## Plasmodium falciparum PF3D7_1222100 – Uncharacterized protein [Q8I5J2]

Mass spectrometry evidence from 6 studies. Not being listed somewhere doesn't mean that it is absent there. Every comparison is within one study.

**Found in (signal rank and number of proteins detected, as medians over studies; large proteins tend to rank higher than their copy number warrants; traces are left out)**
• stage V gametocytes	rank 620 of 2300 (1 study)
• cultured cells	rank 1400 of 3800 (2 studies, 810 to 1900)
• gametocytes	rank 1600 of 4300 (1 study)
• asexual blood stage (Plasmodium falciparum with Homo sapiens)	rank 2000 of 5900 (1 study)
• cultured cells (Plasmodium falciparum with Homo sapiens)	rank 1400 of 2600 (1 study)

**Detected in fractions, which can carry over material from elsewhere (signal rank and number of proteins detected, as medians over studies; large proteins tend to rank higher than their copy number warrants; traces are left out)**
• gametocytes, 45-60% sucrose fraction	rank 270 of 1700 (1 study)
• gametocytes, 35-45% sucrose fraction	rank 390 of 1700 (1 study)
• gametocytes, 25-35% sucrose fraction	rank 420 of 1600 (1 study)